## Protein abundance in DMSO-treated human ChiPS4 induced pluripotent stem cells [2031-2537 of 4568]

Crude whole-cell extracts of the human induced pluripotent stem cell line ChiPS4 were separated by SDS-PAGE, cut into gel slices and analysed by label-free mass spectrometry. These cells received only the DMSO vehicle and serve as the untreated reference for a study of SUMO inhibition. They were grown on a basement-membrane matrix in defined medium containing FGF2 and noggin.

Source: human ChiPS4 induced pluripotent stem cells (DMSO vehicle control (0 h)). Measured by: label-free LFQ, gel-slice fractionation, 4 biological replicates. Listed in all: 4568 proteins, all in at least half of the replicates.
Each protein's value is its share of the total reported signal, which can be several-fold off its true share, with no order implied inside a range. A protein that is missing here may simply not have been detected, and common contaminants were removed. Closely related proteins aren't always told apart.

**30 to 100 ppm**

| gene | name |
| --- | --- |
| ABCC1 | Multidrug resistance-associated protein 1 |
| ABCF2 | ATP-binding cassette sub-family F member 2 |
| ABCF3 | ATP-binding cassette sub-family F member 3 |
| ACAD9 | Complex I assembly factor ACAD9, mitochondrial |
| ACBD3 | Golgi resident protein GCP60 |
| ADD2 | Beta-adducin |
| AIP | AH receptor-interacting protein |
| AK1 | Adenylate kinase isoenzyme 1 |
| AKAP1 | A-kinase anchor protein 1, mitochondrial |
| AKAP13 | A-kinase anchor protein 13 |
| ALG1 | Chitobiosyldiphosphodolichol beta-mannosyltransferase |
| ALG2 | Alpha-1,3/1,6-mannosyltransferase ALG2 |
| AP3S1 | AP-3 complex subunit sigma-1 |
| APPL1 | DCC-interacting protein 13-alpha |
| ARF5 | ADP-ribosylation factor 5 |
| ARFGAP1 | ADP-ribosylation factor GTPase-activating protein 1 |
| ARFIP2 | Arfaptin-2 |
| ARID2 | AT-rich interactive domain-containing protein 2 |
| ARL3 | ADP-ribosylation factor-like protein 3 |
| ARMC1 | Armadillo repeat-containing protein 1 |
| ASPSCR1 | Tether containing UBX domain for GLUT4 |
| ATAD1 | Outer mitochondrial transmembrane helix translocase |
| ATP1B1 | Sodium/potassium-transporting ATPase subunit beta-1 |
| ATP2B1 | Plasma membrane calcium-transporting ATPase 1 |
| ATP5ME | ATP synthase F(0) complex subunit e, mitochondrial |
| ATP5MK | ATP synthase F(0) complex subunit k, mitochondrial |
| ATP6AP2 | Renin receptor |
| ATP6V1H | V-type proton ATPase subunit H |
| BDH2 | Dehydrogenase/reductase SDR family member 6 |
| BLM | RecQ-like DNA helicase BLM |
| BLTP3A | Bridge-like lipid transfer protein family member 3A |
| BLVRB | Flavin reductase (NADPH) |
| BOD1L1 | Biorientation of chromosomes in cell division protein 1-like 1 |
| CBL | E3 ubiquitin-protein ligase CBL |
| CCDC51 | Mitochondrial potassium channel |
| CCNA2 | Cyclin-A2 |
| CDK12 | Cyclin-dependent kinase 12 |
| CDK9 | Cyclin-dependent kinase 9 |
| CENPV | Centromere protein V |
| CEP170 | Centrosomal protein of 170 kDa |
| CEP43 | Centrosomal protein 43 |
| CFAP298 | Cilia- and flagella-associated protein 298 |
| CFDP1 | Craniofacial development protein 1 |
| CHAF1B | Chromatin assembly factor 1 subunit B |
| CHAMP1 | Chromosome alignment-maintaining phosphoprotein 1 |
| CHEK1 | Serine/threonine-protein kinase Chk1 |
| CHEK2 | Serine/threonine-protein kinase Chk2 |
| CHID1 | Chitinase domain-containing protein 1 |
| CHLSN | Protein cholesin |
| CHMP2A | Charged multivesicular body protein 2a |
| CHP1 | Calcineurin B homologous protein 1 |
| CHTOP | Chromatin target of PRMT1 protein |
| CISD2 | CDGSH iron-sulfur domain-containing protein 2 |
| CMAS | N-acylneuraminate cytidylyltransferase |
| CNOT9 | CCR4-NOT transcription complex subunit 9 |
| COASY | Bifunctional coenzyme A synthase |
| COBL | Protein cordon-bleu |
| COL14A1 | Collagen alpha-1(XIV) chain |
| CRNKL1 | Crooked neck-like protein 1 |
| CSNK1E | Casein kinase I isoform epsilon |
| CSNK2B | Casein kinase II subunit beta |
| CUTA | CutA divalent cation tolerance homolog |
| CWC27 | Spliceosome-associated protein CWC27 homolog |
| DAG1 | Dystroglycan 1 |
| DARS2 | Aspartate--tRNA ligase, mitochondrial |
| DBI | Acyl-CoA-binding protein |
| DBNL | Drebrin-like protein |
| DBT | Lipoamide acyltransferase component of branched-chain alpha-keto acid dehydrogenase complex, mitochondrial |
| DCUN1D5 | DCN1-like protein 5 |
| DDX41 | Probable ATP-dependent RNA helicase DDX41 |
| DDX52 | Probable ATP-dependent RNA helicase DDX52 |
| DDX54 | ATP-dependent RNA helicase DDX54 |
| DECR1 | 2,4-dienoyl-CoA reductase [(3E)-enoyl-CoA-producing], mitochondrial |
| DENR | Density-regulated protein |
| DHODH | Dihydroorotate dehydrogenase (quinone), mitochondrial |
| DHX16 | Pre-mRNA-splicing factor ATP-dependent RNA helicase DHX16 |
| DHX57 | Putative ATP-dependent RNA helicase DHX57 |
| DNAJC2 | DnaJ homolog subfamily C member 2 |
| DNAJC3 | DnaJ homolog subfamily C member 3 |
| DPH6 | Diphthine--ammonia ligase |
| DYNC1LI2 | Cytoplasmic dynein 1 light intermediate chain 2 |
| EFL1 | Elongation factor-like GTPase 1 |
| EHD1 | EH domain-containing protein 1 |
| EHMT1 | Histone-lysine N-methyltransferase EHMT1 |
| EHMT2 | Histone-lysine N-methyltransferase EHMT2 |
| EIF4E2 | Eukaryotic translation initiation factor 4E type 2 |
| ELP3 | Elongator complex protein 3 |
| ENY2 | Transcription and mRNA export factor ENY2 |
| EP300 | Histone acetyltransferase p300 |
| EPS15L1 | Epidermal growth factor receptor substrate 15-like 1 |
| EXOC4 | Exocyst complex component 4 |
| EXOSC2 | Exosome complex component RRP4 |
| FADD | FAS-associated death domain protein |
| FAHD2A | Oxaloacetate tautomerase FAHD2A, mitochondrial |
| FAM118B | Protein FAM118B |
| FAM120A | Constitutive coactivator of PPAR-gamma-like protein 1 |
| FAM162A | Protein FAM162A |
| FAM3C | Protein FAM3C |
| FBXO2 | F-box only protein 2 |
| FGF2 | Fibroblast growth factor 2 |
| FHOD1 | FH1/FH2 domain-containing protein 1 |
| FLAD1 | FAD synthase |
| GALNT2 | Polypeptide N-acetylgalactosaminyltransferase 2 |
| GATD3 | Glutamine amidotransferase-like class 1 domain-containing protein 3, mitochondrial |
| GCLC | Glutamate--cysteine ligase catalytic subunit |
| GEMIN4 | Gem-associated protein 4 |
| GET4 | Golgi to ER traffic protein 4 homolog |
| GIGYF1 | GRB10-interacting GYF protein 1 |
| GIPC1 | PDZ domain-containing protein GIPC1 |
| GLA | Alpha-galactosidase A |
| GLUL | Glutamine synthetase |
| GLYR1 | Cytokine-like nuclear factor N-PAC |
| GMPPB | Mannose-1-phosphate guanylyltransferase catalytic subunit beta |
| GNL1 | Guanine nucleotide-binding protein-like 1 |
| GNL2 | Nucleolar GTP-binding protein 2 |
| GNPNAT1 | Glucosamine 6-phosphate N-acetyltransferase |
| GOLGA2 | Golgin subfamily A member 2 |
| GOLGA3 | Golgin subfamily A member 3 |
| GOLM1 | Golgi membrane protein 1 |
| GOLPH3 | Golgi phosphoprotein 3 |
| GPN1 | GPN-loop GTPase 1 |
| GPX4 | Phospholipid hydroperoxide glutathione peroxidase GPX4 |
| GRWD1 | Glutamate-rich WD repeat-containing protein 1 |
| GSK3B | Glycogen synthase kinase-3 beta |
| GSKIP | GSK3B-interacting protein |
| GSTZ1 | maleylacetoacetate isomerase |
| GTF3C3 | General transcription factor 3C polypeptide 3 |
| GTF3C5 | General transcription factor 3C polypeptide 5 |
| HDAC1 | Histone deacetylase 1 |
| HIGD1A | HIG1 domain family member 1A, mitochondrial |
| HINT2 | Adenosine 5'-monophosphoramidase HINT2 |
| HK2 | Hexokinase-2 |
| HM13 | Signal peptide peptidase |
| HNRNPH2 | Heterogeneous nuclear ribonucleoprotein H2 |
| HSDL1 | Inactive hydroxysteroid dehydrogenase-like protein 1 |
| HYPK | Huntingtin-interacting protein K |
| IARS2 | Isoleucine--tRNA ligase, mitochondrial |
| IDH3B | Isocitrate dehydrogenase [NAD] subunit beta, mitochondrial |
| IDI1 | Isopentenyl-diphosphate Delta-isomerase 1 |
| IFITM3/IFITM2 | Interferon-induced transmembrane protein 3 |
| IGBP1 | Immunoglobulin-binding protein 1 |
| ILK | Scaffold protein ILK |
| ILKAP | Integrin-linked kinase-associated serine/threonine phosphatase 2C |
| IMP4 | U3 small nucleolar ribonucleoprotein protein IMP4 |
| IMPA1 | Inositol monophosphatase 1 |
| INCENP | Inner centromere protein |
| INF2 | Inverted formin-2 |
| INTS1 | Integrator complex subunit 1 |
| IRF2BPL | Probable E3 ubiquitin-protein ligase IRF2BPL |
| ISOC1 | Isochorismatase domain-containing protein 1 |
| ITGAV | Integrin alpha-V |
| ITGB5 | Integrin beta-5 |
| ITM2C | Integral membrane protein 2C |
| KCMF1 | E3 ubiquitin-protein ligase KCMF1 |
| KIF20A | Kinesin-like protein KIF20A |
| KIF2A | Kinesin-like protein KIF2A |
| KIF4A | Chromosome-associated kinesin KIF4A |
| KIF5C | Kinesin heavy chain isoform 5C |
| KIFBP | KIF-binding protein |
| KPNA1 | Importin subunit alpha-5 |
| LEFTY1 | Left-right determination factor 1 |
| LLGL1 | Lethal(2) giant larvae protein homolog 1 |
| LSM1 | U6 snRNA-associated Sm-like protein LSm1 |
| LSM14A | Protein LSM14 homolog A |
| LSM5 | U6 snRNA-associated Sm-like protein LSm5 |
| LSR | Lipolysis-stimulated lipoprotein receptor |
| LSS | Lanosterol synthase |
| LTV1 | Protein LTV1 homolog |
| LUC7L2 | Putative RNA-binding protein Luc7-like 2 |
| MAPK3 | Mitogen-activated protein kinase 3 |
| MAPRE2 | Microtubule-associated protein RP/EB family member 2 |
| MBD3 | Methyl-CpG-binding domain protein 3 |
| MBOAT7 | Membrane-bound acylglycerophosphatidylinositol O-acyltransferase MBOAT7 |
| MCCC2 | Methylcrotonoyl-CoA carboxylase beta chain, mitochondrial |
| MCTS1/MCTS2 | Malignant T-cell-amplified sequence 1 |
| MED23 | Mediator of RNA polymerase II transcription subunit 23 |
| METAP1 | Methionine aminopeptidase 1 |
| METTL1 | tRNA (guanine-N(7)-)-methyltransferase |
| METTL13 | eEF1A lysine and N-terminal methyltransferase |
| METTL3 | N(6)-adenosine-methyltransferase catalytic subunit METTL3 |
| MGME1 | Mitochondrial genome maintenance exonuclease 1 |
| MICAL1 | [F-actin]-monooxygenase MICAL1 |
| MLH1 | DNA mismatch repair protein Mlh1 |
| MPDZ | Multiple PDZ domain protein |
| MPG | DNA-3-methyladenine glycosylase |
| MRPL19 | Large ribosomal subunit protein bL19m |
| MRPL23 | Large ribosomal subunit protein uL23m |
| MRPL3 | Large ribosomal subunit protein uL3m |
| MRPL44 | Large ribosomal subunit protein mL44 |
| MRPL49 | Large ribosomal subunit protein mL49 |
| MRPL9 | Large ribosomal subunit protein bL9m |
| MRPS18B | Small ribosomal subunit protein mS40 |
| MRPS30 | Large ribosomal subunit protein mL65 |
| MRPS5 | Small ribosomal subunit protein uS5m |
| MRPS7 | Small ribosomal subunit protein uS7m |
| MTA1 | Metastasis-associated protein MTA1 |
| MVD | Diphosphomevalonate decarboxylase |
| NBAS | NBAS subunit of NRZ tethering complex |
| NCOR2 | Nuclear receptor corepressor 2 |
| NDC1 | Nucleoporin NDC1 |
| NDUFA4 | Cytochrome c oxidase subunit NDUFA4 |
| NDUFA8 | NADH dehydrogenase [ubiquinone] 1 alpha subcomplex subunit 8 |
| NDUFAF2 | NADH dehydrogenase [ubiquinone] 1 alpha subcomplex assembly factor 2 |
| NDUFB4 | NADH dehydrogenase [ubiquinone] 1 beta subcomplex subunit 4 |
| NDUFB9 | NADH dehydrogenase [ubiquinone] 1 beta subcomplex subunit 9 |
| NDUFS8 | NADH dehydrogenase [ubiquinone] iron-sulfur protein 8, mitochondrial |
| NDUFV2 | NADH dehydrogenase [ubiquinone] flavoprotein 2, mitochondrial |
| NELFB | Negative elongation factor B |
| NELFE | Negative elongation factor E |
| NEMF | Ribosome quality control complex subunit NEMF |
| NIPBL | Nipped-B-like protein |
| NOC3L | Nucleolar complex protein 3 homolog |
| NOL10 | Nucleolar protein 10 |
| NOL7 | U3 small nucleolar RNA-associated protein NOL7 |
| NOSIP | Nitric oxide synthase-interacting protein |
| NSF | Vesicle-fusing ATPase |
| NT5C | 5'(3')-deoxyribonucleotidase, cytosolic type |
| NUBP2 | Cytosolic Fe-S cluster assembly factor NUBP2 |
| NUDCD3 | NudC domain-containing protein 3 |
| OCLN | Occludin |
| OGFOD1 | Prolyl 3-hydroxylase OGFOD1 |
| ORC3 | Origin recognition complex subunit 3 |
| ORC4 | Origin recognition complex subunit 4 |
| OSBP | Oxysterol-binding protein 1 |
| OSBPL8 | Oxysterol-binding protein-related protein 8 |
| OSGEP | tRNA N6-adenosine threonylcarbamoyltransferase |
| OXA1L | Mitochondrial inner membrane protein OXA1L |
| PAF1 | RNA polymerase II-associated factor 1 homolog |
| PAIP1 | Polyadenylate-binding protein-interacting protein 1 |
| PALS2 | Protein PALS2 |
| PARD3 | Partitioning defective 3 homolog |
| PARVA | Alpha-parvin |
| PCDH1 | Protocadherin-1 |
| PCF11 | Pre-mRNA cleavage complex 2 protein Pcf11 |
| PCYT1A | Choline-phosphate cytidylyltransferase A |
| PDCL3 | Phosducin-like protein 3 |
| PDE12 | 2',5'-phosphodiesterase 12 |
| PDHX | Pyruvate dehydrogenase protein X component, mitochondrial |
| PFDN4 | Prefoldin subunit 4 |
| PGP | Glycerol-3-phosphate phosphatase |
| PGRMC2 | Membrane-associated progesterone receptor component 2 |
| PHIP | PH-interacting protein |
| PIN1 | Peptidyl-prolyl cis-trans isomerase NIMA-interacting 1 |
| PITHD1 | PITH domain-containing protein 1 |
| PITPNA | Phosphatidylinositol transfer protein alpha isoform |
| PLEKHA5 | Pleckstrin homology domain-containing family A member 5 |
| PLTP | Phospholipid transfer protein |
| PMM2 | Phosphomannomutase 2 |
| PNO1 | RNA-binding protein PNO1 |
| POLA1 | DNA polymerase alpha catalytic subunit |
| POLE | DNA polymerase epsilon catalytic subunit A |
| POLR2D | DNA-directed RNA polymerase II subunit RPB4 |
| POLR2I | DNA-directed RNA polymerase II subunit RPB9 |
| POP1 | Ribonucleases P/MRP protein subunit POP1 |
| PPA2 | Inorganic pyrophosphatase 2, mitochondrial |
| PPFIA1 | Liprin-alpha-1 |
| PPIL1 | Peptidyl-prolyl cis-trans isomerase-like 1 |
| PPOX | Protoporphyrinogen oxidase |
| PPP1R14B | Protein phosphatase 1 regulatory subunit 14B |
| PPP4R3A | Serine/threonine-protein phosphatase 4 regulatory subunit 3A |
| PRCP | Lysosomal Pro-X carboxypeptidase |
| PRKACA | cAMP-dependent protein kinase catalytic subunit alpha |
| PROCR | Endothelial protein C receptor |
| PRODH | Proline dehydrogenase 1, mitochondrial |
| PRORP | Mitochondrial ribonuclease P catalytic subunit |
| PRPF38A | Pre-mRNA-splicing factor 38A |
| PRRC2B | Protein PRRC2B |
| PTPN1 | Tyrosine-protein phosphatase non-receptor type 1 |
| PTPN12 | Tyrosine-protein phosphatase non-receptor type 12 |
| PTPN2 | Tyrosine-protein phosphatase non-receptor type 2 |
| PTPRZ1 | Receptor-type tyrosine-protein phosphatase zeta |
| PXN | Paxillin |
| QRICH1 | Transcriptional regulator QRICH1 |
| QSER1 | Glutamine and serine-rich protein 1 |
| QTRT1 | Queuine tRNA-ribosyltransferase catalytic subunit 1 |
| QTRT2 | Queuine tRNA-ribosyltransferase accessory subunit 2 |
| RAB17 | Ras-related protein Rab-17 |
| RAB21 | Ras-related protein Rab-21 |
| RAB34 | Ras-related protein Rab-34 |
| RAB3B | Ras-related protein Rab-3B |
| RAB3GAP1 | Rab3 GTPase-activating protein catalytic subunit |
| RAE1 | mRNA export factor RAE1 |
| RBM10 | RNA-binding protein 10 |
| RBM12B | RNA-binding protein 12B |
| RBP1 | Retinol-binding protein 1 |
| REEP5 | Receptor expression-enhancing protein 5 |
| RHEB | GTP-binding protein Rheb |
| RIC8A | Chaperone Ric-8A |
| RIDA | 2-iminobutanoate/2-iminopropanoate deaminase |
| RNF20 | E3 ubiquitin-protein ligase BRE1A |
| ROCK2 | Rho-associated protein kinase 2 |
| RPL22L1 | Ribosomal protein eL22-like |
| RPRD2 | Regulation of nuclear pre-mRNA domain-containing protein 2 |
| RPS4Y1 | Small ribosomal subunit protein eS4, Y isoform 1 |
| RRP1 | Ribosomal RNA processing protein 1 homolog A |
| RRP7A | Ribosomal RNA-processing protein 7 homolog A |
| SAMM50 | Sorting and assembly machinery component 50 homolog |
| SAP18 | Histone deacetylase complex subunit SAP18 |
| SBDS | Ribosome maturation protein SBDS |
| SCD | Stearoyl-CoA desaturase |
| SCP2 | Sterol carrier protein 2 |
| SEC24B | Protein transport protein Sec24B |
| SEC61B | Protein transport protein Sec61 subunit beta |
| SELENOI | Ethanolaminephosphotransferase 1 |
| SETD3 | Actin-histidine N-methyltransferase |
| SF3B5 | Splicing factor 3B subunit 5 |
| SGPL1 | Sphingosine-1-phosphate lyase 1 |
| SH3BGRL | Adapter SH3BGRL |
| SH3PXD2B | SH3 and PX domain-containing protein 2B |
| SIRT1 | NAD-dependent protein deacetylase sirtuin-1 |
| SLC25A22 | Mitochondrial glutamate carrier 1 |
| SLX9 | Ribosome biogenesis protein SLX9 homolog |
| SMN1 | Survival motor neuron protein |
| SMPD4 | Sphingomyelin phosphodiesterase 4 |
| SNRPG/SNRPGP15 | Small nuclear ribonucleoprotein G |
| SNX12 | Sorting nexin-12 |
| SOX2 | Transcription factor SOX-2 |
| SPC24 | Kinetochore protein Spc24 |
| SPCS3 | Signal peptidase complex subunit 3 |
| SPTLC2 | Serine palmitoyltransferase 2 |
| SRI | Sorcin |
| SRP9 | Signal recognition particle 9 kDa protein |
| SRSF5 | Serine/arginine-rich splicing factor 5 |
| STAU2 | Double-stranded RNA-binding protein Staufen homolog 2 |
| STRN | Striatin |
| STRN4 | Striatin-4 |
| STT3B | Dolichyl-diphosphooligosaccharide--protein glycosyltransferase subunit STT3B |
| STUB1 | E3 ubiquitin-protein ligase CHIP |
| STX18 | Syntaxin-18 |
| TARS2 | Threonine--tRNA ligase, mitochondrial |
| TBC1D23 | TBC1 domain family member 23 |
| THADA | tRNA (32-2'-O)-methyltransferase regulator THADA |
| THUMPD3 | tRNA (guanine(6)-N(2))-methyltransferase THUMP3 |
| THYN1 | Thymocyte nuclear protein 1 |
| TIMELESS | Protein timeless homolog |
| TIMM23/TIMM23B | Mitochondrial import inner membrane translocase subunit Tim23 |
| TK1 | Thymidine kinase, cytosolic |
| TLN2 | Talin-2 |
| TMA16 | Translation machinery-associated protein 16 |
| TMCO1 | Calcium load-activated calcium channel |
| TMEM14C | Transmembrane protein 14C |
| TMSB10 | Thymosin beta-10 |
| TMTC3 | Protein O-mannosyl-transferase TMTC3 |
| TMX2 | Thioredoxin-related transmembrane protein 2 |
| TNC | Tenascin |
| TOR1AIP1 | Torsin-1A-interacting protein 1 |
| TRMT1 | tRNA (guanine(26)-N(2))-dimethyltransferase |
| TRRAP | Transformation/transcription domain-associated protein |
| TTC4 | Tetratricopeptide repeat protein 4 |
| TTK | Dual specificity protein kinase TTK |
| UBA5 | Ubiquitin-like modifier-activating enzyme 5 |
| UBE2Z | Ubiquitin-conjugating enzyme E2 Z |
| UBE3A | Ubiquitin-protein ligase E3A |
| UBFD1 | Ubiquitin domain-containing protein UBFD1 |
| UBQLN2 | Ubiquilin-2 |
| UCHL3 | Ubiquitin carboxyl-terminal hydrolase isozyme L3 |
| UCK2 | Uridine-cytidine kinase 2 |
| UPF2 | Regulator of nonsense transcripts 2 |
| UQCRB | Cytochrome b-c1 complex subunit 7 |
| UQCRQ | Cytochrome b-c1 complex subunit 8 |
| USP24 | Ubiquitin carboxyl-terminal hydrolase 24 |
| UTP11 | Probable U3 small nucleolar RNA-associated protein 11 |
| VAT1L | Synaptic vesicle membrane protein VAT-1 homolog-like |
| VPS25 | Vacuolar protein-sorting-associated protein 25 |
| VPS33B | Vacuolar protein sorting-associated protein 33B |
| WAPL | Wings apart-like protein homolog |
| WDFY1 | WD repeat and FYVE domain-containing protein 1 |
| WDR44 | WD repeat-containing protein 44 |
| WDR46 | WD repeat-containing protein 46 |
| XPO4 | Exportin-4 |
| XRCC1 | DNA repair protein XRCC1 |
| YAP1 | Transcriptional coactivator YAP1 |
| YTHDC2 | 3'-5' RNA helicase YTHDC2 |
| ZC3H11A | Zinc finger CCCH domain-containing protein 11A |
| ZC3H4 | Zinc finger CCCH domain-containing protein 4 |
| ZCCHC8 | Zinc finger CCHC domain-containing protein 8 |
| ZGPAT | Zinc finger CCCH-type with G patch domain-containing protein |
| ZMYM4 | Zinc finger MYM-type protein 4 |
| ZNF483 | Zinc finger protein 483 |
| ZNF532 | Zinc finger protein 532 |
| ZPR1 | Zinc finger protein ZPR1 |
| ZW10 | Centromere/kinetochore protein zw10 homolog |

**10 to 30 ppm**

| gene | name |
| --- | --- |
| AAMP | Angio-associated migratory cell protein |
| ABCD3 | ATP-binding cassette sub-family D member 3 |
| ABHD10 | Palmitoyl-protein thioesterase ABHD10, mitochondrial |
| ADA | Adenosine deaminase |
| AP2S1 | AP-2 complex subunit sigma |
| ARID3A | AT-rich interactive domain-containing protein 3A |
| ASCC1 | Activating signal cointegrator 1 complex subunit 1 |
| ASH2L | Set1/Ash2 histone methyltransferase complex subunit ASH2 |
| BCAM | Basal cell adhesion molecule |
| BCR | Breakpoint cluster region protein |
| BRD3 | Bromodomain-containing protein 3 |
| C11orf98 | Uncharacterized protein C11orf98 |
| CCDC88A | Girdin |
| CCNK | Cyclin-K |
| CCS | Copper chaperone for superoxide dismutase |
| CDCA8 | Borealin |
| CDH3 | Cadherin-3 |
| CDK2 | Cyclin-dependent kinase 2 |
| CDK6 | Cyclin-dependent kinase 6 |
| CERS2 | Ceramide synthase 2 |
| CHAF1A | Chromatin assembly factor 1 subunit A |
| CHMP4A | Charged multivesicular body protein 4a |
| CHMP5 | Charged multivesicular body protein 5 |
| CIAO2B | Cytosolic iron-sulfur assembly component 2B |
| CNPY3 | Protein canopy homolog 3 |
| COX6C | Cytochrome c oxidase subunit 6C |
| CTDP1 | RNA polymerase II subunit A C-terminal domain phosphatase |
| DDAH2 | Putative hydrolase DDAH2 |
| DIP2B | Disco-interacting protein 2 homolog B |
| DNAJC10 | DnaJ homolog subfamily C member 10 |
| DRAP1 | Dr1-associated corepressor |
| EEF1A2 | Elongation factor 1-alpha 2 |
| EIF2B5 | Translation initiation factor eIF2B subunit epsilon |
| EMC7 | Endoplasmic reticulum membrane protein complex subunit 7 |
| EXOSC6 | Exosome complex component MTR3 |
| FKBP2 | Peptidyl-prolyl cis-trans isomerase FKBP2 |
| FNTA | Protein farnesyltransferase/geranylgeranyltransferase type-1 subunit alpha |
| GDAP1 | Ganglioside-induced differentiation-associated protein 1 |
| GMPR2 | GMP reductase 2 |
| GNAS | Guanine nucleotide-binding protein G(s) subunit alpha isoforms short |
| HEBP1 | Heme-binding protein 1 |
| HMMR | Hyaluronan mediated motility receptor |
| IRGQ | Immunity-related GTPase family Q protein |
| ITSN1 | Intersectin-1 |
| IWS1 | Protein IWS1 homolog |
| KIF15 | Kinesin-like protein KIF15 |
| KIF20B | Kinesin-like protein KIF20B |
| LCMT1 | Leucine carboxyl methyltransferase 1 |
| LGMN | Legumain |
| LMAN2L | VIP36-like protein |
| LSM6 | U6 snRNA-associated Sm-like protein LSm6 |
| MAP2K6 | Dual specificity mitogen-activated protein kinase kinase 6 |
| MAP7 | Ensconsin |
| MCAM | Cell surface glycoprotein MUC18 |
| MED14 | Mediator of RNA polymerase II transcription subunit 14 |
| MED17 | Mediator of RNA polymerase II transcription subunit 17 |
| MED18 | Mediator of RNA polymerase II transcription subunit 18 |
| MFAP1 | Microfibrillar-associated protein 1 |
| MGA | MAX gene-associated protein |
| MRPL16 | Large ribosomal subunit protein uL16m |
| MRPL24 | Large ribosomal subunit protein uL24m |
| MRPL41 | Large ribosomal subunit protein mL41 |
| MRPL43 | Large ribosomal subunit protein mL43 |
| MRPL47 | Large ribosomal subunit protein uL29m |
| MTDH | Protein LYRIC |
| MTR | Methionine synthase |
| MYCBP | c-Myc-binding protein |
| MYO9B | Unconventional myosin-IXb |
| NDUFAF4 | NADH dehydrogenase [ubiquinone] 1 alpha subcomplex assembly factor 4 |
| NELFA | Negative elongation factor A |
| NQO2 | Ribosyldihydronicotinamide dehydrogenase [quinone] |
| NUDT11 | Diphosphoinositol polyphosphate phosphohydrolase 3-beta |
| NUDT9 | ADP-ribose pyrophosphatase, mitochondrial |
| NUP58 | Nucleoporin p58/p45 |
| OGFR | Opioid growth factor receptor |
| OSBPL9 | Oxysterol-binding protein-related protein 9 |
| PALD1 | Paladin |
| PDLIM7 | PDZ and LIM domain protein 7 |
| PDPR | Pyruvate dehydrogenase phosphatase regulatory subunit, mitochondrial |
| PIGS | GPI-anchor transamidase component PIGS |
| PINX1 | PIN2/TERF1-interacting telomerase inhibitor 1 |
| PIP4K2A | Phosphatidylinositol 5-phosphate 4-kinase type-2 alpha |
| PMVK | Phosphomevalonate kinase |
| PNKP | Bifunctional polynucleotide phosphatase/kinase |
| POLR1B | DNA-directed RNA polymerase I subunit RPA2 |
| POLR1G | DNA-directed RNA polymerase I subunit RPA34 |
| POMP | Proteasome maturation protein |
| PPCS | Phosphopantothenate--cysteine ligase |
| PPIL4 | Peptidyl-prolyl cis-trans isomerase-like 4 |
| PQBP1 | Polyglutamine-binding protein 1 |
| PRMT3 | Protein arginine N-methyltransferase 3 |
| PRP4K | Serine/threonine-protein kinase PRP4 homolog |
| PSMF1 | Proteasome inhibitor PI31 subunit |
| PTPRF | Receptor-type tyrosine-protein phosphatase F |
| PWP1 | Periodic tryptophan protein 1 homolog |
| QNG1 | Queuosine 5'-phosphate N-glycosylase/hydrolase |
| RBM22 | Pre-mRNA-splicing factor RBM22 |
| RBM33 | RNA-binding protein 33 |
| RBM47 | RNA-binding protein 47 |
| RBM7 | RNA-binding protein 7 |
| RCOR2 | REST corepressor 2 |
| RNASEH2A | Ribonuclease H2 subunit A |
| RNF2 | E3 ubiquitin-protein ligase RING2 |
| RNF40 | E3 ubiquitin-protein ligase BRE1B |
| RPL36AL/RPL36A | Ribosomal protein eL42-like |
| SCAMP1 | Secretory carrier-associated membrane protein 1 |
| SELENOF | Selenoprotein F |
| SELENOH | Selenoprotein H |
| SERPINE2 | Glia-derived nexin |
| SLC39A14 | Metal cation symporter ZIP14 |
| SPINT1 | Kunitz-type protease inhibitor 1 |
| TFCP2 | Alpha-globin transcription factor CP2 |
| THOC1 | THO complex subunit 1 |
| TIMM13 | Mitochondrial import inner membrane translocase subunit Tim13 |
| TMED7 | Transmembrane emp24 domain-containing protein 7 |
| TMEM165 | Putative divalent cation/proton antiporter TMEM165 |
| TRABD | TraB domain-containing protein |
| TRUB1 | Pseudouridylate synthase TRUB1 |
| USP8 | Ubiquitin carboxyl-terminal hydrolase 8 |
| VAMP8 | Vesicle-associated membrane protein 8 |
| VTI1B | Vesicle transport through interaction with t-SNAREs homolog 1B |
| WASF2 | Actin-binding protein WASF2 |
| XRCC4 | DNA repair protein XRCC4 |
| ZNF106 | Zinc finger protein 106 |
| ZNF217 | Zinc finger protein 217 |